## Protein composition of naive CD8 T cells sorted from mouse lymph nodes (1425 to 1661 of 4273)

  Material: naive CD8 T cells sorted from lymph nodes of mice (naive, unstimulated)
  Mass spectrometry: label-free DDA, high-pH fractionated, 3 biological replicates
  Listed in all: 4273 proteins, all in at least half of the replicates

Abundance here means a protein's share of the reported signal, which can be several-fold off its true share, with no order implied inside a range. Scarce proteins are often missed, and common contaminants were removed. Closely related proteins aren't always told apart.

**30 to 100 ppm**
Gene,Accession,Protein
Abcb7,Q61102,"Iron-sulfur clusters transporter ABCB7, mitochondrial"
Abcf2,Q99LE6,ATP-binding cassette sub-family F member 2
Abi1,Q8CBW3,Abl interactor 1
Abr,Q5SSL4,Active breakpoint cluster region-related protein
Acot7,Q91V12,Cytosolic acyl coenzyme A thioester hydrolase
Acsl5,Q8JZR0,Long-chain-fatty-acid--CoA ligase 5
Adnp,Q9Z103,Activity-dependent neuroprotector homeobox protein
Adprh,P54923,ADP-ribosylhydrolase ARH1
Aimp1,P31230,Aminoacyl tRNA synthase complex-interacting multifunctional protein 1
Aip,O08915,AH receptor-interacting protein
Anxa7,Q07076,Annexin A7
Ap1g2,O88512,AP-1 complex subunit gamma-like 2
Ap2a1,P17426,AP-2 complex subunit alpha-1
Ap3b1,Q9Z1T1,AP-3 complex subunit beta-1
Ap3d1,O54774,AP-3 complex subunit delta-1
Apobec3,Q99J72,DNA dC->dU-editing enzyme APOBEC-3
Aprt,P08030,Adenine phosphoribosyltransferase
Arglu1,Q3UL36,Arginine and glutamate-rich protein 1
Arhgef7,Q9ES28,Rho guanine nucleotide exchange factor 7
Arid1a,A2BH40,AT-rich interactive domain-containing protein 1A
Arih1,Q9Z1K5,E3 ubiquitin-protein ligase ARIH1
Arl1,P61211,ADP-ribosylation factor-like protein 1
Arl8b,Q9CQW2,ADP-ribosylation factor-like protein 8B
Arpc3,Q9JM76,Actin-related protein 2/3 complex subunit 3
Art2b,O35975,T-cell ecto-ADP-ribosyltransferase 2
Ash2l,Q91X20,Set1/Ash2 histone methyltransferase complex subunit ASH2
Atm,Q62388,Serine-protein kinase ATM
Atp1b3,P97370,Sodium/potassium-transporting ATPase subunit beta-3
Atp6v1b2,P62814,"V-type proton ATPase subunit B, brain isoform"
Atxn2l,Q7TQH0,Ataxin-2-like protein
Birc6,O88738,Dual E2 ubiquitin-conjugating enzyme/E3 ubiquitin-protein ligase BIRC6
Bpnt1,Q9Z0S1,"3'(2'),5'-bisphosphate nucleotidase 1"
Bptf,E9Q6A7,Bromodomain PHD finger transcription factor
Brd2,Q7JJ13,Bromodomain-containing protein 2
Ccdc124,Q9D8X2,Coiled-coil domain-containing protein 124
Ccm2,Q8K2Y9,Cerebral cavernous malformations protein 2 homolog
Cdc40,Q9DC48,Pre-mRNA-processing factor 17
Cebpz,P53569,CCAAT/enhancer-binding protein zeta
Celf2,Q9Z0H4,CUGBP Elav-like family member 2
Cep192,E9Q4Y4,Centrosomal protein 192
Cfdp1,O88271,Craniofacial development protein 1
Chd3,B1AR17,Chromodomain helicase DNA binding protein 3
Cherp,Q8CGZ0,Calcium homeostasis endoplasmic reticulum protein
Chmp4b,Q9D8B3,Charged multivesicular body protein 4b
Copz1,P61924,Coatomer subunit zeta-1
Ctr9,Q62018,RNA polymerase-associated protein CTR9 homolog
Ctsc,P97821,Dipeptidyl peptidase 1
Cwc27,Q3TKY6,Spliceosome-associated protein CWC27 homolog
Cwf19l1,Q8CI33,CWF19-like protein 1
Cyb5a,P56395,Cytochrome b5
Cyb5b,Q9CQX2,Cytochrome b5 type B
Czib,Q8BHG2,CXXC motif containing zinc binding protein
Dcaf1,Q80TR8,DDB1- and CUL4-associated factor 1
Dctn4,Q8CBY8,Dynactin subunit 4
Ddi2,A2ADY9,Protein DDI1 homolog 2
Ddx54,Q8K4L0,ATP-dependent RNA helicase DDX54
Ddx56,Q9D0R4,Probable ATP-dependent RNA helicase DDX56
Dffb,O54788,DNA fragmentation factor subunit beta
Dhx8,A2A4P0,ATP-dependent RNA helicase DHX8
Dnaja3,Q99M87,"DnaJ homolog subfamily A member 3, mitochondrial"
Dnajc2,P54103,DnaJ homolog subfamily C member 2
Dpp9,Q8BVG4,Dipeptidyl peptidase 9
Drap1,Q9D6N5,Dr1-associated corepressor
Eif2b4,Q61749,Translation initiation factor eIF2B subunit delta
Eif4g2,Q62448,Eukaryotic translation initiation factor 4 gamma 2
Elac2,Q80Y81,Zinc phosphodiesterase ELAC protein 2
Esf1,Q3V1V3,ESF1 homolog
Exosc1,Q9DAA6,Exosome complex component CSL4
Exosc2,Q8VBV3,Exosome complex component RRP4
Faf2,Q3TDN2,FAS-associated factor 2
Fau,P62862,Ubiquitin-like FUBI-ribosomal protein eS30 fusion protein
Fdxr,Q61578,"NADPH:adrenodoxin oxidoreductase, mitochondrial"
Fryl,F8VQ05,FRY like transcription coactivator
Fxr1,Q61584,RNA-binding protein FXR1
Gmip,Q6PGG2,GEM-interacting protein
Gmppb,Q8BTZ7,Mannose-1-phosphate guanylyltransferase catalytic subunit beta
Gnai3,Q9DC51,Guanine nucleotide-binding protein G(i) subunit alpha-3
Gusb,P12265,Beta-glucuronidase
Herc4,Q6PAV2,Probable E3 ubiquitin-protein ligase HERC4
Hibch,Q8QZS1,"3-hydroxyisobutyryl-CoA hydrolase, mitochondrial"
Hint1,P70349,Adenosine 5'-monophosphoramidase HINT1
Hmgb3,O54879,High mobility group protein B3
Hsdl1,Q8BTX9,Inactive hydroxysteroid dehydrogenase-like protein 1
Hsdl2,Q2TPA8,Hydroxysteroid dehydrogenase-like protein 2
Ints3,Q7TPD0,Integrator complex subunit 3
Klf13,Q9JJZ6,Krueppel-like factor 13
Kpna4,O35343,Importin subunit alpha-3
Ldhb,P16125,L-lactate dehydrogenase B chain
Lig3,P97386,DNA ligase 3
Lmna,P48678,Prelamin-A/C
Lrba,Q9ESE1,Lipopolysaccharide-responsive and beige-like anchor protein
Lsm14a,Q8K2F8,Protein LSM14 homolog A
Lsm2,O35900,U6 snRNA-associated Sm-like protein LSm2
Ly9,Q01965,T-lymphocyte surface antigen Ly-9
Madd,Q80U28,MAP kinase-activating death domain protein
Map4k2,Q61161,Mitogen-activated protein kinase kinase kinase kinase 2
Mat2b,Q99LB6,Methionine adenosyltransferase 2 subunit beta
Mbnl1,Q9JKP5,Muscleblind-like protein 1
Mettl3,Q8C3P7,N(6)-adenosine-methyltransferase catalytic subunit METTL3
Mmut,P16332,"Methylmalonyl-CoA mutase, mitochondrial"
Mocs3,A2BDX3,Adenylyltransferase and sulfurtransferase MOCS3
Mphosph10,Q810V0,U3 small nucleolar ribonucleoprotein protein MPP10
Mpst,Q99J99,3-mercaptopyruvate sulfurtransferase
Mre11,Q61216,Double-strand break repair protein MRE11
Mrpl37,Q921S7,Large ribosomal subunit protein mL37
Mtr,A6H5Y3,Methionine synthase
Mycbp2,Q7TPH6,E3 ubiquitin-protein ligase MYCBP2
Myo9b,Q9QY06,Unconventional myosin-IXb
Ncbp3,Q8BZR9,Nuclear cap-binding protein subunit 3
Ndufa4,Q62425,Cytochrome c oxidase subunit NDUFA4
Ndufa8,Q9DCJ5,NADH dehydrogenase [ubiquinone] 1 alpha subcomplex subunit 8
Ndufs3,Q9DCT2,"NADH dehydrogenase [ubiquinone] iron-sulfur protein 3, mitochondrial"
Nemp1,Q6ZQE4,Nuclear envelope integral membrane protein 1
Nfkb2,Q9WTK5,Nuclear factor NF-kappa-B p100 subunit
Nfs1,Q9Z1J3,Cysteine desulfurase
Nhlrc2,Q8BZW8,NHL repeat-containing protein 2
Nipsnap3b,Q9CQE1,Protein NipSnap homolog 3B
Nit2,Q9JHW2,Omega-amidase NIT2
Nlrc3,Q5DU56,Protein NLRC3
Noc2l,Q9WV70,Nucleolar complex protein 2 homolog
Nol6,Q8R5K4,Nucleolar protein 6
Nop10,Q9CQS2,H/ACA ribonucleoprotein complex subunit 3
Nop9,Q8BMC4,Nucleolar protein 9
Nrdc,Q8BHG1,Nardilysin
Nt5c3a,Q9D020,Cytosolic 5'-nucleotidase 3A
Nup160,Q9Z0W3,Nuclear pore complex protein Nup160
Nup214,Q80U93,Nuclear pore complex protein Nup214
Nup50,Q9JIH2,Nuclear pore complex protein Nup50
Oat,P29758,"Ornithine aminotransferase, mitochondrial"
Ogt,Q8CGY8,UDP-N-acetylglucosamine--peptide N-acetylglucosaminyltransferase 110 kDa subunit
Osbpl8,B9EJ86,Oxysterol-binding protein-related protein 8
Parp14,Q2EMV9,Protein mono-ADP-ribosyltransferase PARP14
Parvg,Q9ERD8,Gamma-parvin
Pbrm1,Q8BSQ9,Protein polybromo-1
Pccb,Q99MN9,"Propionyl-CoA carboxylase beta chain, mitochondrial"
Pcif1,P59114,mRNA (2'-O-methyladenosine-N(6)-)-methyltransferase
Pdcd6,P12815,Programmed cell death protein 6
Pdxk,Q8K183,Pyridoxal kinase
Pgm1,Q9D0F9,Phosphoglucomutase-1
Phf3,B2RQG2,PHD finger protein 3
Phf5a,P83870,PHD finger-like domain-containing protein 5A
Phf6,Q9D4J7,PHD finger protein 6
Pigs,Q6PD26,GPI-anchor transamidase component PIGS
Pmpca,Q9DC61,Mitochondrial-processing peptidase subunit alpha
Ppil4,Q9CXG3,Peptidyl-prolyl cis-trans isomerase-like 4
Ppm1a,P49443,Protein phosphatase 1A
Ppp1r9b,Q6R891,Neurabin-2
Ppp3r1,Q63810,Calcineurin subunit B type 1
Ppp4r2,Q0VGB7,Serine/threonine-protein phosphatase 4 regulatory subunit 2
Ppp4r3a,Q6P2K6,Serine/threonine-protein phosphatase 4 regulatory subunit 3A
Prkag1,O54950,5'-AMP-activated protein kinase subunit gamma-1
Prpf38b,Q80SY5,Pre-mRNA-splicing factor 38B
Prpsap1,Q9D0M1,Phosphoribosyl pyrophosphate synthase-associated protein 1
Psd4,Q8BLR5,PH and SEC7 domain-containing protein 4
Psmd14,O35593,26S proteasome non-ATPase regulatory subunit 14
Psph,Q99LS3,Phosphoserine phosphatase
Ptpa,P58389,Serine/threonine-protein phosphatase 2A activator
Ptpn11,P35235,Tyrosine-protein phosphatase non-receptor type 11
Pwp1,Q99LL5,Periodic tryptophan protein 1 homolog
Rab4b,Q91ZR1,Ras-related protein Rab-4B
Ranbp1,P34022,Ran-specific GTPase-activating protein
Rap1gds1,E9Q912,Rap1 GTPase-GDP dissociation stimulator 1
Rap2c,Q8BU31,Ras-related protein Rap-2c
Rbbp5,Q8BX09,Retinoblastoma-binding protein 5
Rbm12,Q8R4X3,RNA-binding protein 12
Rbm26,Q6NZN0,RNA-binding protein 26
Rbm27,Q5SFM8,RNA-binding protein 27
Rexo4,Q6PAQ4,RNA exonuclease 4
Riox1,Q9JJF3,Ribosomal oxygenase 1
Rngtt,O55236,mRNA-capping enzyme
Rnpep,Q8VCT3,Aminopeptidase B
Rps19bp1,Q8C6B9,Active regulator of SIRT1
Rrp1b,Q91YK2,Ribosomal RNA processing protein 1 homolog B
Rtf1,A2AQ19,RNA polymerase-associated protein RTF1 homolog
Runx3,Q64131,Runt-related transcription factor 3
Satb1,Q60611,DNA-binding protein SATB1
Scp2,P32020,Sterol carrier protein 2
Sdhb,Q9CQA3,"Succinate dehydrogenase [ubiquinone] iron-sulfur subunit, mitochondrial"
Sec23ip,Q6NZC7,SEC23-interacting protein
Sec62,Q8BU14,Translocation protein SEC62
Sell,P18337,L-selectin
Senp7,Q8BUH8,Sentrin-specific protease 7
Sephs1,Q8BH69,"Selenide, water dikinase 1"
Setx,A2AKX3,Probable helicase senataxin
Sgpl1,Q8R0X7,Sphingosine-1-phosphate lyase 1
Shmt1,P50431,"Serine hydroxymethyltransferase, cytosolic"
Sirt7,Q8BKJ9,NAD-dependent protein deacetylase sirtuin-7
Slc4a1ap,E9PX68,"Solute carrier family 4 (anion exchanger), member 1, adaptor protein"
Slmap,Q3URD3,Sarcolemmal membrane-associated protein
Smc5,Q8CG46,Structural maintenance of chromosomes protein 5
Smc6,Q924W5,Structural maintenance of chromosomes protein 6
Smndc1,Q8BGT7,Survival of motor neuron-related-splicing factor 30
Sms,P97355,Spermine synthase
Snrpb2,Q9CQI7,U2 small nuclear ribonucleoprotein B''
Snrpe,P62305,Small nuclear ribonucleoprotein E
Snx1,Q9WV80,Sorting nexin-1
Spag9,Q58A65,C-Jun-amino-terminal kinase-interacting protein 4
Spr,Q64105,Sepiapterin reductase
Srsf11,F6RDI8,Serine and arginine-rich splicing factor 11
Ssbp1,Q9CYR0,"Single-stranded DNA-binding protein, mitochondrial"
Stag1,Q9D3E6,Cohesin subunit SA-1
Stoml2,Q99JB2,"Stomatin-like protein 2, mitochondrial"
Stt3a,P46978,Dolichyl-diphosphooligosaccharide--protein glycosyltransferase subunit STT3A
Surf2,P09926,Surfeit locus protein 2
Svil,Q8K4L3,Supervillin
Syf2,Q9D198,Pre-mRNA-splicing factor SYF2
Syne2,Q6ZWQ0,Nesprin-2
Taok3,Q8BYC6,Serine/threonine-protein kinase TAO3
Tapbpl,Q8VD31,Tapasin-related protein
Tbc1d1,Q60949,TBC1 domain family member 1
Tdrp,Q8C5P7,Testis development-related protein
Thoc5,Q8BKT7,THO complex subunit 5 homolog
Thyn1,Q91YJ3,Thymocyte nuclear protein 1
Tial1,P70318,Nucleolysin TIAR
Tln2,Q71LX4,Talin-2
Tnik,P83510,Traf2 and NCK-interacting protein kinase
Tnpo3,Q6P2B1,Transportin-3
Tomm40,Q9QYA2,Mitochondrial import receptor subunit TOM40 homolog
Tp53bp1,P70399,TP53-binding protein 1
Trrap,Q80YV3,Transformation/transcription domain-associated protein
Txndc17,Q9CQM5,Thioredoxin domain-containing protein 17
Uba6,Q8C7R4,Ubiquitin-like modifier-activating enzyme 6
Ube2v1,Q9CZY3,Ubiquitin-conjugating enzyme E2 variant 1
Uchl5,Q9WUP7,Ubiquitin carboxyl-terminal hydrolase isozyme L5
Ufl1,Q8CCJ3,E3 UFM1-protein ligase 1
Usp47,Q8BY87,Ubiquitin carboxyl-terminal hydrolase 47
Utp11,Q9CZJ1,Probable U3 small nucleolar RNA-associated protein 11
Utp6,Q8VCY6,U3 small nucleolar RNA-associated protein 6 homolog
Vps13a,Q5H8C4,Intermembrane lipid transfer protein VPS13A
Vps36,Q91XD6,Vacuolar protein-sorting-associated protein 36
Wapl,Q65Z40,Wings apart-like protein homolog
Wdr5,P61965,WD repeat-containing protein 5
Wdr82,Q8BFQ4,WD repeat-containing protein 82
Xpo7,Q9EPK7,Exportin-7
Ykt6,Q9CQW1,Synaptobrevin homolog YKT6
Ylpm1,Q9R0I7,YLP motif-containing protein 1
Zpr1,Q62384,Zinc finger protein ZPR1